Coatomer subunit gamma (MGAL_10B001934), Mytilus galloprovincialis

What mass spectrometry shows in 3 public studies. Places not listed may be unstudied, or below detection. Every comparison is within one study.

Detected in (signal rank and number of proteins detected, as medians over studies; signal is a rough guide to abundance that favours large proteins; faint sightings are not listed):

• oocytes | no. 180 of 2700 (1 study)
• gill | no. 220 of 3600 (1 study)
• hemocytes | no. 160 of 1100 (1 study)